## ECF sigma factor SigX (sigX) in Pseudomonas aeruginosa [Q9I2W5]

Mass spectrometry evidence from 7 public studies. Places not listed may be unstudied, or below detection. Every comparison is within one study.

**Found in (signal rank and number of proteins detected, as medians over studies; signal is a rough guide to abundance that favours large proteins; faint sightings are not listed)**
- cultured cells (Pseudomonas aeruginosa with Pseudomonas phage WCHPA-P1) [#1500 of 3400 (1 study)]
- cultured cells (Pseudomonas aeruginosa with Pseudomonas phage phiKZ) [#2000 of 3000 (2 studies, 1600 to 2300)]
- cultured cells [#2300 of 3700 (4 studies, 1500 to 2900)]

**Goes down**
- Pseudomonas aeruginosa cultured in LB medium to early stationary phase; oxaborole-resistant mutant 11 vs wild type: quantified only in Wild type (n=4)